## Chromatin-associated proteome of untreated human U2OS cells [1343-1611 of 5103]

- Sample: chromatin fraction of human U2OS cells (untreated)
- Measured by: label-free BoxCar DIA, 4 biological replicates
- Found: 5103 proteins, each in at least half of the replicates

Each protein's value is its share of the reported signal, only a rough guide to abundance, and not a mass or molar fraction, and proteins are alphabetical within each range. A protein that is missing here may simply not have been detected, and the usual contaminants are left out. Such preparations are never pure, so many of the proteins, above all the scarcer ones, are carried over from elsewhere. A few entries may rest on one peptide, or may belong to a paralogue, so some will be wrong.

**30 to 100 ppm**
ACOX1: usual location: peroxisome; ACTR8: usual location: nucleus and chromosome; AGK: usual location: mitochondrion; ALKBH5: usual location: nucleus; ANAPC7: usual location: cytoplasm and cytoskeleton; ARL6IP5: usual location: endoplasmic reticulum and cell membrane; ASPH: usual location: endoplasmic reticulum and sarcoplasmic reticulum membrane; AZGP1: usual location: secreted; BAIAP2L1: usual location: cytoplasm and cytoskeleton; BLM: usual location: nucleus; BRD2: usual location: nucleus and chromosome; BRD8: usual location: nucleus; BRIX1: usual location: nucleus and nucleolus.
C1D: usual location: nucleus and cytoplasm; CAMK2D: usual location: cell membrane and sarcolemma; CAND1: usual location: cytoplasm and nucleus; CD151: usual location: cell membrane; CDC20: usual location: cytoplasm and cytoskeleton; CDC23; CDC27: usual location: nucleus and cytoplasm; CDC42: usual location: cell membrane and cytoplasm; CDC73: usual location: nucleus; CDCA5: usual location: nucleus and chromosome; CDH2: usual location: cell membrane and sarcolemma; CDK8/CDK19: usual location: nucleus; CENATAC: usual location: cytoplasm and cytoskeleton.
CENPO: usual location: nucleus and chromosome; CGNL1: usual location: cell junction and tight junction; CHAF1B: usual location: nucleus and cytoplasm; CHD8/CHD7: usual location: nucleus; CHD9/CHD6/CHD8/…: usual location: cytoplasm and nucleus; CKAP5: usual location: cytoplasm and cytoskeleton; CLP1: usual location: nucleus; COPA: usual location: cytoplasm and Golgi; COPB2: usual location: cytoplasm and cytosol; COX6B1: usual location: mitochondrion; CRKL; CTNNA1: usual location: cytoplasm and cytoskeleton; CTNNA2/CTNNA1: usual location: cell membrane and cytoplasm.
CTPS1: usual location: cytoplasm and cytosol; CUX1: usual location: nucleus; CYP51A1: usual location: endoplasmic reticulum and microsome membrane; DDX19A: usual location: cytoplasm and nucleus; DDX20: usual location: cytoplasm and nucleus; DDX41: usual location: nucleus and cytoplasm; DDX55: usual location: nucleus and nucleoplasm; DDX6: usual location: cytoplasm and p-body; DNMT3A: usual location: nucleus and chromosome; EDC4: usual location: cytoplasm and p-body; EFHD2: usual location: membrane raft; EIF3G: usual location: cytoplasm and nucleus; EIF3J: usual location: cytoplasm.
EIF5: usual location: cytoplasm; EPAS1: usual location: nucleus; EPS15L1: usual location: cell membrane and nucleus; EPS8: usual location: cytoplasm and cell cortex; ERCC2: usual location: nucleus and cytoplasm; ETV6: usual location: nucleus; EXOSC3: usual location: cytoplasm and nucleus; EXOSC5: usual location: nucleus and nucleolus; EZH2: usual location: nucleus; FAF2: usual location: cytoplasm and lipid droplet; FAM111A: usual location: nucleus and chromosome; FAM210A: usual location: membrane and mitochondrion; FBXO11: usual location: nucleus and chromosome.
FMR1: usual location: cytoplasm and cytoplasmic ribonucleoprotein granule; GAR1: usual location: nucleus and nucleolus; GATAD2A: usual location: nucleus and chromosome; GDI2: usual location: cytoplasm and membrane; GEMIN5: usual location: nucleus and nucleoplasm; GLE1: usual location: nucleus and cytoplasm; GLIPR2: usual location: Golgi; GLS: usual location: mitochondrion and cytoplasm; GLYR1: usual location: nucleus and chromosome; GNB4; GNG12: usual location: cell membrane; GPRC5A: usual location: cell membrane and cytoplasmic vesicle membrane; GPX8: usual location: membrane.
GRB2: usual location: nucleus and cytoplasm; GTF2H3: usual location: nucleus; GTF2H4: usual location: nucleus; GTF2H5: usual location: nucleus and cytoplasm; HCFC1: usual location: cytoplasm and nucleus; HLA-C: usual location: cell membrane and endoplasmic reticulum; HNRNPCL3/HNRNPCL1/HNRNPCL4: usual location: nucleus; HNRNPLL; HOOK3: usual location: cytoplasm and cytoskeleton; HSPA4: usual location: cytoplasm; HSPB1: usual location: cytoplasm and nucleus; IBA57: usual location: mitochondrion; IGF2BP2: usual location: nucleus and cytoplasm.
INO80: usual location: cytoplasm and nucleus; INTS1: usual location: nucleus; INTS3: usual location: nucleus and cytoplasm; INTS5: usual location: nucleus and cytoplasm; INTS8: usual location: nucleus and chromosome; IQGAP2; ITGB1: usual location: cell membrane and cell projection; ITSN2: usual location: cytoplasm; JMJD6: usual location: nucleus and nucleoplasm; KANSL1: usual location: nucleus and chromosome; KCTD9; KDM2B: usual location: nucleus and nucleolus; KIF2C: usual location: cytoplasm and cytoskeleton.
KIF5C/KIF5B/KIF5A: usual location: cytoplasm and cytoskeleton; KPNA1: usual location: cytoplasm and nucleus; KPNA4: usual location: cytoplasm and nucleus; L3MBTL2: usual location: nucleus; LARP7: usual location: nucleus and nucleoplasm; LDB1: usual location: nucleus; LEMD2: usual location: nucleus and cytoplasm; LENG8; LMAN2: usual location: endoplasmic reticulum and Golgi; LSG1: usual location: cytoplasm and endoplasmic reticulum; LUZP1: usual location: cytoplasm and cytoskeleton; MAD1L1: usual location: nucleus and chromosome; MAGEA11: usual location: nucleus and cytoplasm.
MAN2A1: usual location: Golgi; MAP1B: usual location: cytoplasm and cytoskeleton; MAP1LC3B2/MAP1LC3B: usual location: cytoplasmic vesicle and autophagosome membrane; MARS1: usual location: cytoplasm and cytosol; MBTD1/L3MBTL2: usual location: nucleus and chromosome; MDN1: usual location: nucleus and nucleolus; MED27: usual location: nucleus; MEN1: usual location: nucleus; MET/SRC: usual location: membrane and secreted; MIDEAS: usual location: nucleus; MIER1: usual location: nucleus and cytoplasm; MRPS22: usual location: mitochondrion; MSH2: usual location: nucleus and chromosome.
MSI2: usual location: cytoplasm; MTF2: usual location: nucleus; MTX2: usual location: mitochondrion; MYLK3/MYLK4: usual location: cytoplasm; NAP1L1: usual location: nucleus and melanosome; NAPA: usual location: cell membrane; NCAPD2: usual location: nucleus and cytoplasm; NDUFAF2: usual location: mitochondrion; NDUFB10: usual location: mitochondrion; NDUFS2: usual location: mitochondrion; NEPRO: usual location: nucleus and nucleolus; NFIB/NFIC/NFIA/…: usual location: nucleus; NFYC: usual location: nucleus.
NMT1: usual location: cytoplasm and cytosol; NOMO1: usual location: endoplasmic reticulum; NOP53: usual location: nucleus and nucleolus; NPLOC4: usual location: cytoplasm and cytosol; NSD2: usual location: nucleus and chromosome; NUDT16/NUDT16L1: usual location: nucleus and nucleoplasm; NUF2: usual location: nucleus and chromosome; OCIAD2: usual location: endosome and mitochondrion; OPA1: usual location: mitochondrion; ORC2: usual location: nucleus; ORC5: usual location: nucleus and chromosome; PARD3: usual location: cytoplasm and endomembrane system; PARP12: usual location: nucleus and Golgi.
PARVA: usual location: cell junction and focal adhesion; PCIF1: usual location: nucleus; PDIA5: usual location: endoplasmic reticulum; PDLIM4: usual location: cytoplasm and cytoskeleton; PHF2/PHF8: usual location: nucleus and nucleolus; PLEKHA5: usual location: cytoplasm; PLOD2: usual location: rough endoplasmic reticulum membrane; PNISR: usual location: nucleus; POLD1: usual location: nucleus; POLD2: usual location: nucleus; POLR1E: usual location: nucleus and nucleolus; POLR2J: usual location: nucleus; POR: usual location: endoplasmic reticulum.
PPIL3; PPL: usual location: cell junction and desmosome; PPP1R10: usual location: nucleus and chromosome; PPP2R1A: usual location: cytoplasm and nucleus; PRCC: usual location: nucleus; PRKCI: usual location: cytoplasm and membrane; PSMA3: usual location: cytoplasm and nucleus; PSMA4: usual location: cytoplasm and nucleus; PSMA7: usual location: cytoplasm and nucleus; PSMB1: usual location: cytoplasm and nucleus; PSMB4: usual location: cytoplasm and nucleus; PSMB5: usual location: cytoplasm and nucleus; PSMC1: usual location: cytoplasm and nucleus.
PSMC2: usual location: cytoplasm; PSMC5/AFG2A: usual location: cytoplasm and nucleus; PTCD3: usual location: mitochondrion; PTPN2: usual location: endoplasmic reticulum and nucleus; PUM1/PUM2: usual location: cytoplasm and p-body; RAB14: usual location: recycling endosome and early endosome membrane; RAB3D/RAB13/RAB8A/…: usual location: cell membrane; RAB7A: usual location: cytoplasmic vesicle and phagosome membrane; RBFOX2: usual location: nucleus and cytoplasm; RBM27: usual location: cytoplasm and nucleus; RBMS1: usual location: nucleus; RBPJ: usual location: nucleus and cytoplasm; RCN1: usual location: endoplasmic reticulum.
RCOR2/RCOR3/RCOR1: usual location: nucleus; RFC4: usual location: nucleus; RIOX1: usual location: nucleus and nucleolus; RLF: usual location: nucleus; RMDN1: usual location: cytoplasm and cytoskeleton; RNF2: usual location: nucleus and cytoplasm; RPF1: usual location: nucleus and nucleolus; RPL23A: usual location: cytoplasm and nucleus; RPL35: usual location: cytoplasm; RPL36AL: usual location: cytoplasm; RPL38: usual location: cytoplasm; RPN2: usual location: endoplasmic reticulum; RPRD1A: usual location: nucleus.
RPRD2; RPS20: usual location: cytoplasm; RPS27A: usual location: cytoplasm and nucleus; RPS7: usual location: cytoplasm and cytoskeleton; RRP36/ING2: usual location: nucleus and nucleolus; RSRC1: usual location: nucleus and cytoplasm; RSU1; SEC61A1/SEC61A2: usual location: endoplasmic reticulum; SGPL1: usual location: endoplasmic reticulum; SLC25A4/SLC25A6: usual location: mitochondrion and membrane; SLC25A6: usual location: mitochondrion and membrane; SNAPC4: usual location: nucleus; SNRPD2: usual location: cytoplasm and cytosol.
SORBS1: usual location: cell junction and adherens junction; SPCS2: usual location: endoplasmic reticulum; SPTY2D1: usual location: nucleus and nucleolus; SQSTM1: usual location: cytoplasmic vesicle and autophagosome; SRC: usual location: cell membrane and mitochondrion; SRP54: usual location: nucleus and cytoplasm; STEAP3: usual location: endosome membrane; STOM: usual location: cell membrane and cytoplasm; STRAP: usual location: cytoplasm and nucleus; SURF4: usual location: endoplasmic reticulum and Golgi; TARS2: usual location: mitochondrion; TBL1XR1: usual location: nucleus; TENM3: usual location: cell membrane and cell projection.
TERF2: usual location: nucleus and chromosome; TERF2IP: usual location: nucleus and cytoplasm; THAP12; TMEM209: usual location: membrane and nucleus; TMEM43: usual location: endoplasmic reticulum and nucleus; TMX1: usual location: endoplasmic reticulum and mitochondrion; TONSL: usual location: nucleus and chromosome; TOX4: usual location: nucleus and chromosome; TRIM56: usual location: cytoplasm; TRIOBP: usual location: nucleus and cytoplasm; TRMT112: usual location: nucleus and nucleoplasm; TSN: usual location: cytoplasm and nucleus; TUBB3/TUBB6: usual location: cytoplasm and cytoskeleton.
TUBG1: usual location: cytoplasm and cytoskeleton; TXNL4A: usual location: nucleus; UBE2A: usual location: late endosome and lysosome; UQCR10: usual location: mitochondrion; USP48: usual location: cytoplasm and nucleus; VDAC1: usual location: mitochondrion and cell membrane; VDAC2: usual location: mitochondrion and membrane; VDAC3: usual location: mitochondrion and membrane; VPS25: usual location: cytoplasm and endosome membrane; VRK3: usual location: nucleus and cytoplasm; WBP11: usual location: nucleus and cytoplasm; WDR13: usual location: nucleus; WDR76.
WDR81: usual location: early endosome membrane and late endosome membrane; WIZ: usual location: nucleus; WWP2/ITCH/WWP1: usual location: nucleus; XPNPEP3: usual location: mitochondrion and cytoplasm; ZFR2; ZMAT5: usual location: nucleus; ZNF148: usual location: nucleus; ZNF462: usual location: nucleus; ZYX: usual location: cytoplasm and cytoskeleton.